Drosophila melanogaster CG12167 Uncharacterized protein, isoform D [A0A0B4KF34]

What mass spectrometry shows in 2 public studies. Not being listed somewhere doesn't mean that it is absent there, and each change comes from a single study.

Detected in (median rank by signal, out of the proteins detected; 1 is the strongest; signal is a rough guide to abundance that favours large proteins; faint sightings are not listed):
larva — #1600 of 5000 (1 study)
prepupa — #1900 of 6900 (1 study)

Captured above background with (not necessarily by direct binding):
UV crosslinked vs non-crosslinked — oligo-dT polyA+ RNA pull-downs from Drosophila S2 cells — quantified only in UV (n=3)